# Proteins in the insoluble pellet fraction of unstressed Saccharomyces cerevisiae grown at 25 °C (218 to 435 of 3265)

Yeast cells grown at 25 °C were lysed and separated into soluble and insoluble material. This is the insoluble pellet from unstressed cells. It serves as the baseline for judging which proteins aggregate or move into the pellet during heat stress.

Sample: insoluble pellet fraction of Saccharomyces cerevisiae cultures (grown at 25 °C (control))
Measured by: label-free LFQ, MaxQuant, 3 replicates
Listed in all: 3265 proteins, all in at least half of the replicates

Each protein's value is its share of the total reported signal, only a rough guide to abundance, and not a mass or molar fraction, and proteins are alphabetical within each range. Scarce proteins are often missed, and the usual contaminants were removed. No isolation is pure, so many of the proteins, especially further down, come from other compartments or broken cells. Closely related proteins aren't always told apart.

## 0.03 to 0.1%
Aspartate aminotransferase, cytoplasmic (AAT2): known location: cytoplasm and peroxisome; Aconitate hydratase, mitochondrial (ACO1): known location: mitochondrion and cytoplasm; Acetyl-coenzyme A synthetase 2 (ACS2): known location: cytoplasm and nucleus; Adenylosuccinate synthetase (ADE12): known location: cytoplasm; Bifunctional purine biosynthesis protein ADE17 (ADE17): known location: cytoplasm and cytosol; Phosphoribosylformylglycinamidine synthase (ADE6): known location: cytoplasm; Peroxiredoxin AHP1 (AHP1): known location: cytoplasm; Alanine--tRNA ligase, mitochondrial (ALA1): known location: cytoplasm and mitochondrion.
D-arabinono-1,4-lactone oxidase (ALO1): known location: mitochondrion; tRNA-aminoacylation cofactor ARC1 (ARC1): known location: cytoplasm; ADP-ribosylation factor 1 (ARF1): known location: Golgi; Probable metalloprotease ARX1 (ARX1): known location: cytoplasm and nucleus; ATP synthase subunit gamma, mitochondrial (ATP3): known location: mitochondrion; Ornithine aminotransferase (CAR2): known location: cytoplasm; H/ACA ribonucleoprotein complex subunit CBF5 (CBF5): known location: nucleus and nucleolus; NADH-cytochrome b5 reductase 1 (CBR1): known location: mitochondrion.
T-complex protein 1 subunit beta (CCT2): known location: cytoplasm; T-complex protein 1 subunit gamma (CCT3): known location: cytoplasm; T-complex protein 1 subunit delta (CCT4): known location: cytoplasm; T-complex protein 1 subunit zeta (CCT6): known location: cytoplasm; T-complex protein 1 subunit eta (CCT7): known location: cytoplasm; General negative regulator of transcription subunit 1 (CDC39): known location: cytoplasm and nucleus; Catabolic L-serine/threonine dehydratase (CHA1): known location: mitochondrion; Phosphatidylethanolamine N-methyltransferase (CHO2): known location: endoplasmic reticulum.
Protein CMS1 (CMS1): known location: nucleus; Cytochrome b-c1 complex subunit 1, mitochondrial (COR1): known location: mitochondrion; Exportin-1 (CRM1): known location: nucleus and cytoplasm; Cystathionine gamma-lyase (CYS3): known location: cytoplasm; ATP-dependent RNA helicase DBP3 (DBP3): known location: nucleus and nucleolus; ATP-dependent RNA helicase DBP5 (DBP5): known location: cytoplasm and nucleus; Asparagine--tRNA ligase, cytoplasmic (DED81): known location: cytoplasm and cytosol; ATP-dependent RNA helicase DHH1 (DHH1): known location: cytoplasm and p-body.
D-lactate dehydrogenase [cytochrome] 1, mitochondrial (DLD1): known location: mitochondrion; D-2-hydroxyglutarate--pyruvate transhydrogenase DLD3 (DLD3): known location: cytoplasm; Phospholipid-transporting ATPase DNF1 (DNF1): known location: cell membrane and endosome membrane; Dolichol-phosphate mannosyltransferase (DPM1): known location: endoplasmic reticulum; Phospholipid-transporting ATPase DRS2 (DRS2): known location: Golgi and endosome membrane; Nascent polypeptide-associated complex subunit beta-1 (EGD1): known location: cytoplasm and nucleus; Medium-chain fatty acid ethyl ester synthase/esterase 2 (EHT1); Endosomal protein P24B (EMP24): known location: endoplasmic reticulum and Golgi.
Protein EMP47 (EMP47): known location: Golgi and endoplasmic reticulum; Sodium/potassium exporting P-type ATPase 2 (ENA2/ENA5): known location: cell membrane; Squalene epoxidase ERG1 (ERG1): known location: microsome membrane and endoplasmic reticulum; Protein ERP1 (ERP1): known location: endoplasmic reticulum; Endoplasmic reticulum vesicle protein 25 (ERV25): known location: endoplasmic reticulum and Golgi; Long-chain-fatty-acid--CoA ligase 4 (FAA4): known location: lipid droplet; Peptidyl-prolyl cis-trans isomerase (FPR3): known location: nucleus and nucleolus; Ferric/cupric reductase transmembrane component 1 (FRE1): known location: cell membrane.
Phenylalanine--tRNA ligase alpha subunit (FRS2): known location: cytoplasm; Eukaryotic translation initiation factor 5B (FUN12): known location: cytoplasm; Probable 1,3-beta-glucanosyltransferase GAS3 (GAS3): known location: secreted and cell wall; Protein GCN20 (GCN20); Guanosine-diphosphatase (GDA1): known location: Golgi; NADP-specific glutamate dehydrogenase 1 (GDH1); Glutamine--fructose-6-phosphate aminotransferase [isomerizing] (GFA1); Glutamine--tRNA ligase (GLN4).
Low specificity L-threonine aldolase (GLY1); High-affinity glutamine permease (GNP1): known location: mitochondrion; Glucose N-acetyltransferase 1 (GNT1): known location: Golgi and vacuole; Glycine--tRNA ligase 1, mitochondrial (GRS1): known location: cytoplasm and mitochondrion; GMP synthase [glutamine-hydrolyzing] (GUA1): known location: cytoplasm and cytosol; Protein GVP36 (GVP36): known location: Golgi; ATP-dependent RNA helicase HAS1 (HAS1): known location: nucleus and nucleolus; Inner nuclear membrane protein HEH2 (HEH2): known location: nucleus.
Histone H3 (HHT1): known location: nucleus and chromosome; Histidine biosynthesis trifunctional protein (HIS4); 3-hydroxy-3-methylglutaryl-coenzyme A reductase 1 (HMG1): known location: endoplasmic reticulum and nucleus; Aspartate-semialdehyde dehydrogenase (HOM2): known location: cytoplasm and cytosol; Homoserine dehydrogenase (HOM6); Heat shock protein 26 (HSP26); Histone H2B.2 (HTB2/HTB1): known location: nucleus and chromosome; Low-affinity glucose transporter HXT1 (HXT1): known location: membrane.
Isocitrate dehydrogenase [NAD] subunit 1, mitochondrial (IDH1): known location: mitochondrion; Isocitrate dehydrogenase [NAD] subunit 2, mitochondrial (IDH2): known location: mitochondrion; Isocitrate dehydrogenase [NADP], mitochondrial (IDP1): known location: mitochondrion; Threonine dehydratase, mitochondrial (ILV1): known location: mitochondrion; Acetolactate synthase catalytic subunit, mitochondrial (ILV2): known location: mitochondrion; Dihydroxy-acid dehydratase, mitochondrial (ILV3): known location: mitochondrion; Acetolactate synthase small subunit, mitochondrial (ILV6): known location: mitochondrion; Inorganic pyrophosphatase (IPP1): known location: cytoplasm.
Uncharacterized ATP-dependent helicase IRC20 (IRC20): known location: nucleus; Increased sodium tolerance protein 2 (IST2): known location: cell membrane; Kelch repeat-containing protein 1 (KEL1); 2-oxoglutarate dehydrogenase, mitochondrial (KGD1): known location: mitochondrion; Glycolipid 2-alpha-mannosyltransferase (KRE2): known location: Golgi; RNA cytidine acetyltransferase (KRE33): known location: nucleus and nucleolus; Lysine--tRNA ligase, cytoplasmic (KRS1): known location: cytoplasm; Alpha-1,2 mannosyltransferase KTR1 (KTR1): known location: Golgi.
Serine palmitoyltransferase 2 (LCB2): known location: cytoplasm and endoplasmic reticulum; 3-isopropylmalate dehydratase (LEU1); Dihydrolipoyl dehydrogenase, mitochondrial (LPD1): known location: mitochondrion; Sphingolipid long chain base-responsive protein LSP1 (LSP1): known location: cytoplasm and cell cortex; Methionine aminopeptidase 1 (MAP1): known location: cytoplasm; Multiprotein-bridging factor 1 (MBF1): known location: cytoplasm and nucleus; Methionine--tRNA ligase, cytoplasmic (MES1): known location: cytoplasm; 5-methyltetrahydropteroyltriglutamate--homocysteine methyltransferase (MET6).
C-1-tetrahydrofolate synthase, mitochondrial (MIS1): known location: mitochondrion; Alpha-1,3-mannosyltransferase MNN1 (MNN1): known location: Golgi; Alpha-1,2-mannosyltransferase MNN2 (MNN2): known location: Golgi; Alpha-1,2-mannosyltransferase MNN5 (MNN5): known location: Golgi; ATP-dependent RNA helicase DOB1 (MTR4): known location: nucleus; Myosin-2 (MYO2): known location: bud neck and bud tip; Nucleosome assembly protein (NAP1): known location: cytoplasm and nucleus; N-terminal acetyltransferase A complex subunit NAT1 (NAT1): known location: cytoplasm.
Non-classical export protein 2 (NCE102): known location: cell membrane; Rotenone-insensitive NADH-ubiquinone oxidoreductase, mitochondrial (NDI1): known location: mitochondrion; Eukaryotic translation initiation factor 3 subunit C (NIP1): known location: cytoplasm; rRNA 2'-O-methyltransferase fibrillarin (NOP1): known location: nucleus and nucleolus; Pescadillo homolog (NOP7): known location: nucleus and nucleolus; Serine/arginine (SR)-type shuttling mRNA binding protein NPL3 (NPL3): known location: cytoplasm and nucleus; Nuclear GTP-binding protein NUG1 (NUG1): known location: nucleus; Nuclear migration protein NUM1 (NUM1): known location: bud tip.
Nucleoporin NUP192 (NUP192): known location: nucleus and nuclear pore complex; Obg-like ATPase 1 (OLA1): known location: cytoplasm; Acyl-CoA desaturase 1 (OLE1): known location: endoplasmic reticulum; Dolichyl-diphosphooligosaccharide--protein glycosyltransferase subunit 1 (OST1): known location: endoplasmic reticulum; NADPH dehydrogenase 2 (OYE2): known location: cytoplasm and nucleus; Protein disulfide-isomerase (PDI1): known location: endoplasmic reticulum; ATP-dependent permease PDR12 (PDR12): known location: cell membrane; Vacuolar protein sorting/targeting protein VPS10 (PEP1): known location: Golgi and prevacuolar compartment membrane.
Saccharopepsin (PEP4): known location: vacuole; Plasma membrane-associated coenzyme Q6 reductase PGA3 (PGA3): known location: cell membrane and endoplasmic reticulum; SRP-independent targeting protein 3 (PHO88): known location: endoplasmic reticulum and mitochondrion; Calcium-transporting ATPase 1 (PMR1): known location: Golgi; Dolichyl-phosphate-mannose--protein mannosyltransferase 1 (PMT1): known location: endoplasmic reticulum; Dolichyl-phosphate-mannose--protein mannosyltransferase 2 (PMT2): known location: endoplasmic reticulum; Dolichyl-phosphate-mannose--protein mannosyltransferase 4 (PMT4): known location: endoplasmic reticulum; Nucleoporin POM152 (POM152): known location: nucleus and nuclear pore complex.
Proteasome subunit alpha type-6 (PRE5): known location: cytoplasm and nucleus; Pre-mRNA-splicing factor ATP-dependent RNA helicase PRP43 (PRP43): known location: nucleus; Protoplast secreted protein 2 (PST2): known location: secreted; Pyruvate carboxylase 2 (PYC2): known location: cytoplasm; Cytochrome b-c1 complex subunit 2, mitochondrial (QCR2): known location: mitochondrion; Replication factor C subunit 1 (RFC1): known location: nucleus; GTP-binding protein RHO1 (RHO1): known location: cell membrane and endosome membrane; Translation initiation factor RLI1 (RLI1): known location: cytoplasm and nucleus.
Ribonucleoside-diphosphate reductase large chain 1 (RNR1): known location: cytoplasm; Ribonucleoside-diphosphate reductase small chain 1 (RNR2): known location: nucleus; Ribonucleoside-diphosphate reductase small chain 2 (RNR4): known location: nucleus; DNA-directed RNA polymerase I subunit RPA135 (RPA135): known location: nucleus and nucleolus; Large ribosomal subunit protein eL33B (RPL33B): known location: cytoplasm; Large ribosomal subunit protein uL29B (RPL35B/RPL35A): known location: cytoplasm; 26S proteasome regulatory subunit RPN1 (RPN1); 26S proteasome regulatory subunit RPN2 (RPN2).
DNA-directed RNA polymerase II subunit RPB1 (RPO21): known location: nucleus; Small ribosomal subunit protein eS25A (RPS25A/RPS25B): known location: cytoplasm; Small ribosomal subunit protein uS14B (RPS29B): known location: cytoplasm; 26S proteasome regulatory subunit 8 homolog (RPT6): known location: cytoplasm and nucleus; Ribosomal RNA-processing protein 12 (RRP12): known location: cytoplasm and nucleus; Uncharacterized protein RSN1 (RSN1): known location: membrane; RuvB-like protein 1 (RVB1): known location: nucleus; Fimbrin (SAC6).
Small COPII coat GTPase SAR1 (SAR1): known location: cytoplasmic vesicle and copii-coated vesicle membrane; Single-stranded nucleic acid-binding protein (SBP1): known location: cytoplasm and nucleus; Succinate dehydrogenase [ubiquinone] iron-sulfur subunit, mitochondrial (SDH2): known location: mitochondrion; SEC14 cytosolic factor (SEC14): known location: Golgi and cytoplasm; COPII coat assembly protein SEC16 (SEC16): known location: endoplasmic reticulum; Alpha-soluble NSF attachment protein (SEC17): known location: membrane; Protein transport protein SEC23 (SEC23): known location: cytoplasmic vesicle and copii-coated vesicle membrane; Coatomer subunit beta (SEC26): known location: cytoplasm and Golgi.
Coatomer subunit beta' (SEC27): known location: cytoplasm and Golgi; Protein transport protein SEC31 (SEC31): known location: cytoplasmic vesicle and copii-coated vesicle membrane; Ras-related protein SEC4 (SEC4): known location: cytoplasmic vesicle and secretory vesicle membrane; Phosphomannomutase (SEC53): known location: cytoplasm; Protein transport protein SEC61 (SEC61): known location: endoplasmic reticulum; ADP-ribosylation factor guanine nucleotide-exchange factor SEC7 (SEC7): known location: cytoplasm and Golgi; Protein SEY1 (SEY1): known location: endoplasmic reticulum; Serine hydroxymethyltransferase, mitochondrial (SHM1): known location: mitochondrion.
Protein SIS1 (SIS1): known location: cytoplasm and nucleus; Protein SLA2 (SLA2): known location: cell membrane and cytoplasm; Transcription elongation factor SPT6 (SPT6): known location: nucleus and chromosome; RNA-binding protein SRO9 (SRO9): known location: cytoplasm; Adenylyl cyclase-associated protein (SRV2): known location: cytoplasm and cytoskeleton; Ribosome-associated molecular chaperone SSB1 (SSB1): known location: cytoplasm; Sec sixty-one protein homolog (SSH1): known location: endoplasmic reticulum; CAAX prenyl protease 1 (STE24): known location: endoplasmic reticulum.
Heat shock protein STI1 (STI1): known location: cytoplasm; Dolichyl-diphosphooligosaccharide--protein glycosyltransferase subunit STT3 (STT3): known location: endoplasmic reticulum; Eukaryotic translation initiation factor 2 subunit alpha (SUI2): known location: cytoplasm and cytosol; Eukaryotic peptide chain release factor GTP-binding subunit (SUP35): known location: cytoplasm; Transaldolase (TAL1); Tricalbin-1 (TCB1): known location: cell membrane and endoplasmic reticulum; Tricalbin-2 (TCB2): known location: cell membrane and endoplasmic reticulum; Threonine--tRNA ligase, cytoplasmic (THS1): known location: cytoplasm.
Eukaryotic translation initiation factor 3 subunit I (TIF34): known location: cytoplasm; Eukaryotic translation initiation factor 3 subunit G (TIF35): known location: cytoplasm; Mitochondrial import inner membrane translocase subunit TIM50 (TIM50): known location: mitochondrion; Protein TMA108 (TMA108): known location: cytoplasm; Translationally-controlled tumor protein homolog (TMA19): known location: cytoplasm and cytoskeleton; Thioredoxin-2 (TRX2): known location: cytoplasm and Golgi; Tubulin alpha-1 chain (TUB1): known location: cytoplasm and cytoskeleton; Tubulin beta chain (TUB2): known location: cytoplasm and cytoskeleton.
Elongation factor Tu, mitochondrial (TUF1): known location: mitochondrion; Tyrosine--tRNA ligase, cytoplasmic (TYS1): known location: cytoplasm and nucleus; Nucleolar pre-ribosomal-associated protein 1 (URB1): known location: nucleus and nucleolus; U3 small nucleolar RNA-associated protein 20 (UTP20): known location: cytoplasm and nucleus; U3 small nucleolar RNA-associated protein 22 (UTP22): known location: nucleus and nucleolus; Vacuolar protein 8 (VAC8): known location: vacuole; V-type proton ATPase subunit H (VMA13): known location: vacuole; V-type proton ATPase subunit d (VMA6): known location: vacuole.
Vacuolar protein sorting-associated protein 30 (VPS30): known location: endosome membrane and vacuole; Vacuolar transporter chaperone complex subunit 2 (VTC2): known location: vacuole and cytoplasm; Vacuolar transporter chaperone complex subunit 4 (VTC4): known location: vacuole and cytoplasm; Dolichyl-diphosphooligosaccharide--protein glycosyltransferase subunit WBP1 (WBP1): known location: endoplasmic reticulum; Tryptophan--tRNA ligase, cytoplasmic (WRS1): known location: cytoplasm; Transcriptional modulator WTM1 (WTM1): known location: cytoplasm and nucleus; 5'-3' exoribonuclease 1 (XRN1): known location: cytoplasm and perinuclear region; ATP-dependent bile acid permease (YBT1): known location: vacuole.
Metal resistance protein YCF1 (YCF1): known location: vacuole; Casein kinase I homolog 2 (YCK2): known location: cell membrane; Flavoprotein-like protein YCP4 (YCP4): known location: cytoplasm and membrane raft; Arginine--tRNA ligase, cytoplasmic (YDR341C): known location: cytoplasm and cytosol; Cell membrane protein YLR413W (YLR413W): known location: cell membrane; UPF0674 endoplasmic reticulum membrane protein YNR021W (YNR021W): known location: endoplasmic reticulum; GTP-binding protein YPT1 (YPT1): known location: endoplasmic reticulum and Golgi; GTP-binding protein YPT32/YPT11 (YPT32): known location: Golgi.
RNA annealing protein YRA1 (YRA1): known location: nucleus; Vacuolar zinc transporter ZRC1 (ZRC1): known location: vacuole.